Tenascin R (Restrictin, janusin) (tnr), Danio rerio

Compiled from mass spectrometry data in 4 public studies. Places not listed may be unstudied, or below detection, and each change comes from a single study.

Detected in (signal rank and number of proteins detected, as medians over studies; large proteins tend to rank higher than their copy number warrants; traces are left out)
eye — no. 1000 of 2700 (1 study)
larval trunk — no. 2600 of 5700 (1 study)
larva — no. 3300 of 6000 (1 study)
embryo — no. 4600 of 7700 (1 study)